**Mus musculus Neuronal membrane glycoprotein M6-a (Gpm6a)**

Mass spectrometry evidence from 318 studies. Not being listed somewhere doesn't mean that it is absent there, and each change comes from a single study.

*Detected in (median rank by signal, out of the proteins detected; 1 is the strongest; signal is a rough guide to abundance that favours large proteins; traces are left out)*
* primary neurons [rank 25 of 5000 (2 studies, 10 to 40)]
* cultured hippocampal neurons [rank 46 of 4400 (1 study)]
* medial prefrontal cortex [rank 52 of 2400 (1 study)]
* hypothalamus [rank 93 of 3900 (9 studies, middle half 77 to 200)]
* hippocampus [rank 96 of 4100 (49 studies, middle half 65 to 200)]
* hippocampal graft (Homo sapiens with Mus musculus) [rank 150 of 7600 (1 study)]
* cerebral cortex [rank 120 of 4400 (16 studies, middle half 68 to 340)]
* cortico-hippocampal neurons [rank 110 of 3800 (1 study)]
* cerebellum [rank 110 of 3500 (12 studies, middle half 84 to 350)]
* hippocampal neurons [rank 170 of 7300 (2 studies, 100 to 240)]
* nucleus accumbens [rank 86 of 1700 (4 studies, 62 to 370)]
* corpus callosum [rank 150 of 5100 (2 studies, 86 to 220)]
* caudate putamen [rank 87 of 1500 (1 study)]
* mixed forebrain culture [rank 150 of 3300 (1 study)]
* brain [rank 170 of 4400 (46 studies, middle half 75 to 380)]
* hippocampal CA pyramidal cell layer [rank 160 of 3800 (1 study)]
* motor cortex [rank 120 of 2100 (1 study)]
* striatum [rank 180 of 4700 (11 studies, middle half 100 to 260)]
* brainstem [rank 200 of 5000 (2 studies, 160 to 230)]
* medial forebrain bundle [rank 110 of 1500 (1 study)]
* cortex [rank 140 of 2500 (5 studies, 17 to 220)]
* dentate gyrus granule cell layer [rank 190 of 3700 (1 study)]
* cortical neurons [rank 230 of 4900 (9 studies, middle half 79 to 1000)]
* embryonic cerebral cortex [rank 290 of 6200 (2 studies, 200 to 380)]
* frontal cortex [rank 240 of 4200 (3 studies, 180 to 490)]
* prefrontal cortex [rank 290 of 5600 (4 studies, 54 to 640)]
* dentate gyrus [rank 240 of 3800 (2 studies, 190 to 290)]
* cerebral microvessels [rank 190 of 2300 (1 study)]
* circle of Willis [rank 280 of 4000 (1 study)]
* retina [rank 250 of 3000 (16 studies, middle half 180 to 630)]
* brain endothelial cells [rank 340 of 4900 (4 studies, 230 to 1300)]
* olfactory bulb [rank 360 of 3600 (3 studies, 340 to 760)]
* thalamus [rank 440 of 5200 (2 studies, 97 to 770)]
* ventral mesencephalon [rank 260 of 1500 (1 study)]
* neural retina [rank 550 of 6200 (2 studies, 380 to 710)]
* forebrain [rank 530 of 4700 (2 studies, 200 to 850)]
* midbrain [rank 600 of 5100 (1 study)]
* urine [rank 310 of 1300 (2 studies, 110 to 510)]
* cortical cultures [rank 650 of 4200 (1 study)]
* spinal cord stem cell cultures [rank 730 of 4900 (1 study)]
* spinal cord [rank 610 of 3300 (5 studies, 200 to 950)]
* hippocampal slice culture [rank 480 of 1800 (1 study)]
* suprachiasmatic nucleus [rank 470 of 1500 (1 study)]
* cortical cultures (Mus musculus with Human alphaherpesvirus 1) [rank 790 of 4100 (1 study)]
* Purkinje cells [rank 650 of 2600 (1 study)]
* ventral tegmental area [rank 730 of 3200 (1 study)]
* microglia [rank 1100 of 6000 (9 studies, middle half 810 to 1600)]
* forebrain excitatory neurons [rank 940 of 4700 (1 study)]
* gonadal white adipose tissue [rank 470 of 1000 (1 study)]
* cortical neurons (Mus musculus with West Nile virus) [rank 1100 of 4800 (1 study)]
* inhibitory forebrain neurons [rank 1000 of 3800 (1 study)]
* sciatic nerve [rank 1400 of 6700 (4 studies, 1200 to 3100)]
* peritoneal mast cells [rank 1200 of 4700 (1 study)]
* cerebrospinal fluid [rank 790 of 1900 (3 studies, 610 to 1000)]
* kidney glomerulus [rank 1800 of 8800 (1 study)]
* kidney [rank 1500 of 5200 (22 studies, middle half 1200 to 1800)]
* dorsal root ganglion [rank 2000 of 7900 (3 studies, 1900 to 3300)]
* cardiac endothelial cells [rank 1100 of 2100 (1 study)]
* astrocytes [rank 1900 of 6800 (2 studies, 660 to 3200)]
* MEF cells [rank 1700 of 5100 (1 study)]
* epididymal white adipose tissue [rank 2000 of 6700 (2 studies, 1400 to 2500)]
* cortical GFP-negative cells [rank 1600 of 3900 (2 studies, 1200 to 1900)]
* left atrium [rank 1900 of 5300 (2 studies, 1700 to 2200)]
* spinal cord neural stem cells [rank 2100 of 5400 (1 study)]
* gonadal adipose tissue [rank 2300 of 6400 (1 study)]
* peritoneal macrophages [rank 2400 of 6800 (1 study)]
* spinal cord macrophages [rank 2700 of 8400 (1 study)]
* lung tumor [rank 2200 of 5500 (1 study)]
* kidney tubules [rank 2400 of 6100 (2 studies, 1900 to 2800)]
* right atrium [rank 2300 of 5500 (2 studies, 1800 to 2800)]
* peripheral nerve [rank 1700 of 2900 (1 study)]
* thoracic aorta [rank 2900 of 7900 (1 study)]
* neural progenitor cells [rank 1600 of 2400 (1 study)]
* peritoneal exudate cells [rank 2300 of 4700 (1 study)]
* cardiomyocytes [rank 2600 of 5500 (1 study)]
* diaphragm [rank 2800 of 6100 (1 study)]
* neocortex [rank 2600 of 5100 (1 study)]
* lung fibroblasts [rank 3200 of 7100 (1 study)]
* glomerulus [rank 2500 of 4200 (1 study)]
* visceral adipose tissue [rank 3600 of 8700 (1 study)]
* lung [rank 3200 of 6300 (9 studies, middle half 1900 to 3600)]
* cortical astrocytes [rank 3300 of 6500 (1 study)]
* neural stem cells [rank 3500 of 6500 (2 studies, 2700 to 4400)]
* stomach [rank 4300 of 7400 (2 studies, 4100 to 4600)]
* embryo head [rank 4400 of 7400 (1 study)]
* mast cells [rank 4500 of 6600 (1 study)]
* ovary [rank 5200 of 7900 (1 study)]
* testis [rank 6100 of 9500 (2 studies, 4700 to 7400)]
* spleen [rank 5700 of 8300 (1 study)]

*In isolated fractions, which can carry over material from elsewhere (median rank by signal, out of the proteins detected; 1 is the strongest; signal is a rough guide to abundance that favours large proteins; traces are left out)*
* striatum, extracellular vesicles [rank 5 of 790 (1 study)]
* cortical neuron neurites, neurites [rank 17 of 4500 (1 study)]
* cortical neuron soma, soma [rank 42 of 5800 (1 study)]
* hippocampus, synaptic membranes [rank 35 of 2900 (1 study)]
* cerebral cortex, cytosol [rank 64 of 8200 (1 study)]
* brain, extracellular vesicles [rank 32 of 1300 (5 studies, 6 to 110)]
* cerebellum, synaptic membranes [rank 55 of 3000 (1 study)]
* hippocampus, cytosol [rank 98 of 7800 (1 study)]
* prefrontal cortex, synaptic membranes [rank 66 of 3100 (1 study)]
* hippocampus, P2 membrane fraction [rank 69 of 2900 (1 study)]
* hippocampus, synaptosomes [rank 85 of 3900 (6 studies, 13 to 460)]
* cerebral cortex, synaptic membranes [rank 51 of 1100 (1 study)]
* striatum, synaptic membranes [rank 80 of 2700 (2 studies, 20 to 140)]
* synaptosomes [rank 95 of 2300 (2 studies, 58 to 130)]
* striatum synaptosomes, synaptosomes [rank 110 of 2500 (1 study)]
* striatum, synaptosomes [rank 200 of 7800 (1 study)]
* cortical neurons, axons [rank 80 of 1100 (1 study)]
* brain, synaptosomes [rank 110 of 1800 (1 study)]
* brain, membranes [rank 170 of 3900 (3 studies, 88 to 370)]
* cerebral cortex, synaptosomes [rank 220 of 6400 (2 studies, 33 to 400)]
* cerebellar neurons, axons [rank 110 of 1100 (1 study)]
* lung, extracellular vesicles [rank 190 of 2600 (1 study)]
* brain, myelin [rank 90 of 600 (4 studies, 66 to 97)]
* brain, synaptoneurosomes [rank 250 of 4300 (1 study)]
* B16-F1R2 cells, extracellular vesicles [rank 170 of 1500 (1 study)]
* retina, membranes [rank 230 of 2600 (2 studies, 81 to 380)]
* cortical neurons, membranes [rank 210 of 2100 (1 study)]
* hippocampus, FACS-sorted mossy fiber synaptosomes [rank 230 of 2400 (1 study)]
* forebrain, integral membranes [rank 220 of 1900 (1 study)]
* B16-F1 cells, extracellular vesicles [rank 200 of 1500 (1 study)]
* inferior colliculus, synaptosome-enriched P2 fraction [rank 390 of 4700 (1 study)]
* frontal cortex, synaptosomes [rank 320 of 3000 (1 study)]
* brain, mitochondria [rank 300 of 2400 (3 studies, 45 to 440)]
* B16-F10 cells, extracellular vesicles [rank 240 of 1400 (2 studies, 230 to 250)]
* brain, RNA-bound proteins (XRNAX) [rank 160 of 670 (1 study)]
* brain and spinal cord, myelin [rank 430 of 4400 (1 study)]
* retina outer nuclear layer, outer nuclear layer [rank 380 of 3200 (1 study)]
* Melan-A cells, extracellular vesicles [rank 200 of 830 (1 study)]
* hippocampus, autophagic vesicles [rank 300 of 1800 (1 study)]
* adipocytes, extracellular vesicles [rank 300 of 1800 (1 study)]
* brain, synaptic vesicles [rank 460 of 3100 (1 study)]
* brain microvessels, microvascular fragments [rank 790 of 9100 (1 study)]
* cerebral cortex, synaptoneurosomes [rank 710 of 5500 (2 studies, 66 to 1300)]
* retina photoreceptor segments, photoreceptor segments [rank 570 of 3000 (1 study)]
* cortical cultures, culture medium (Mus musculus with Human alphaherpesvirus 1) [rank 580 of 2600 (1 study)]
* cortical cultures, culture medium [rank 640 of 2500 (1 study)]

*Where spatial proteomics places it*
* plasma membrane [cortical neurons]

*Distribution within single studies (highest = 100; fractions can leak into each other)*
* left atrium 100, right atrium 34, right ventricle 5
* cerebellum 100, telencephalon 72, lung 50, heart 36, down to skeletal muscle 25
* brain 100, liver 21, kidney 15
* kidney 100, lung 75
* microglia 100
* brain 100, kidney 19, liver 19
* brain 100, gonadal adipose tissue 3, kidney 3, lung 2, down to large intestine 1
* dorsal spinal cord 100, sciatic nerve 17, dorsal root ganglion 8, paw skin 6

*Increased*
* Lamp2a knockout vs wild type — cortex and hippocampus of mouse brain — 1.6× (n=3)
* 4 weeks vs 1 week of age — brain of C57BL/6J mice — 2.3× (n=9)
* oxaliplatin (50 uM, 48 h) vs vehicle — cultured dorsal root ganglion explants of adult wild-type mice — 1.5× (n=4)
* 4 weeks vs 1 week of age — kidney of C57BL/6J mice — 1.9× (n=10)
* 32 °C vs 37 °C, both in 350 mOsm/l medium — quiescent primary lung fibroblasts from mice, grown to confluence in culture — 1.5× (n=2)
* IgE and IL-4 vs untreated — cultured primary mouse mast cells — 2.9× (n=4)
* IL-4 and IL-33 vs untreated — cultured primary mouse mast cells — 1.7× (n=4)
* IgE, IL-4 and IL-33 vs untreated — cultured primary mouse mast cells — 2.8× (n=4)
* osmotic stress (sucrose 450 mosm/L, 24 h) vs control medium, both Bpgm knockdown — mouse embryonic fibroblast (MEF) cells — 2× (n=5)
* APP NL-G-F knock-in vs wild type, 12 months old — CD11b-positive microglia isolated from cerebrum of mice — 1.8× (n=3)
* Cln3Δex7/8 homozygous vs control, at 12 months of age — acutely isolated (CD11b MACS) microglia from mice — 3.1× (n=4)
* E15.5 vs E14 — neocortex lysate of CD-1 mice — 3.2× (n=3)
* E17 vs E15.5 — polysome fraction from neocortex of CD-1 mice — 1.5× (n=3)
* 14-week-old vs 4-week-old females — sciatic nerve of C57BL/6J mice — 2.1× (n=3)

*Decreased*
* obese vs lean mice, ultracentrifugation-isolated AdEVs — adipocyte-derived extracellular vesicles from epididymal white adipose tissue of male C57BL/6J mice, isolated by ultracentrifugation — 2.8× (n=4)
* obese vs lean mice, SEC-isolated AdEVs — adipocyte-derived extracellular vesicles from epididymal white adipose tissue of male C57BL/6J mice, isolated by size-exclusion chromatography — 3.2× (n=4)
* Pex2 knockout vs control — cerebral cortex of 10-day-old mice — 1.6× (n=5)
* unilateral ureteral obstruction vs sham operation — kidney of adult mice — 20× (n=5)
* 30% caloric restriction vs ad libitum feeding, both with vehicle — kidney of adult male C57Bl6 mice — 1.7× (n=5)
* sepsis-associated acute kidney injury vs sepsis without kidney injury, both 24 h after LPS — kidney of adult male C57BL/6 mice — 1.6× (n=6)
* ischemia-reperfusion injury vs sham, both on methionine-deprived diet — kidney of male mice — 1.6× (n=3)
* liver-specific Uox knockout vs control — kidney of mice with hepatocyte-specific Uox deletion and control mice — 1.6× (n=6)
* bleomycin (21 days) vs PBS, in wild type — lung of adult C57BL/6J mice — 1.3× (n=3)
* Mfn2 knockout vs control, at 8 weeks — YFP-high sorted Purkinje neurons of mice — 1.9× (n=3)
* spared nerve injury vs sham surgery, 14 days after — sciatic nerve of 4-week-old male mice — 1.8× (n=6)
* high-fat diet vs control diet — visceral white adipose tissue of adult male C57BL/6 mice — 2.5× (n=6)

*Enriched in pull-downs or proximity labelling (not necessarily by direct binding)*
* APEX2 labeling vs APEX2-negative control — streptavidin pull-downs from striatum of adult mice with APEX2 expressed in dopaminergic neurons — 9.4× (n=4)

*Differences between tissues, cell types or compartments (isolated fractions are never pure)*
* brain capillary fraction vs whole brain lysate — Mus musculus — 13× lower (n=4)
* isolated brain endothelial cells vs full brain tissue — Mus musculus — 8.6× lower (n=4)
* GFP-positive interneurons vs GFP-negative cells, both from sham mice — Mus musculus — 1.8× higher (n=6)
* dorsal spinal cord vs dorsal root ganglia — Mus musculus — 13× higher (n=6)
* kidney vs brain — Mus musculus — 6.6× lower (n=2)
* kidney vs brain — Mus musculus — 5.2× lower (n=2)
* kidney vs liver, ZT10 — Mus musculus nuclear extract — quantified only in Kidney ZT10 (n=3)
* left atrium vs left ventricle — heart tissue of mice — quantified only in left atrium (n=3)
* liver vs brain — Mus musculus — 4.7× lower (n=2)
* liver vs brain — Mus musculus — 5.3× lower (n=2)
* lung vs kidney — Mus musculus — 1.5× lower (n=3)
* lung vs liver, ZT7 — Mus musculus nuclear extract — quantified only in Lung ZT7 (n=3)
* lung vs liver, ZT10 — Mus musculus nuclear extract — quantified only in Lung ZT10 (n=3)
* sorted mast cells vs total peritoneal exudate cells — Mus musculus — 5× higher (n=6)
* right atrium vs right ventricle — heart tissue of mice — 7.4× higher (n=3)
* telencephalon vs cerebellum — Mus musculus — 1.4× lower (n=4)

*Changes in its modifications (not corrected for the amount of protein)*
* S270 phosphorylation (P35802): TrkC D240A;D242A knock-in vs wild type — cortex of 4-6 week-old mice — 2.5× lower (n=4)
* S270 phosphorylation (P35802): pilocarpine-induced status epilepticus vs mock treatment, both 4 h after, diazepam given to both — hippocampus of adult male C57BL/6N mice — 1.5× lower (n=4)
* T268 phosphorylation (P35802): pilocarpine-induced status epilepticus vs mock treatment, both 4 h after, diazepam given to both — hippocampus of adult male C57BL/6N mice — 1.3× lower (n=4)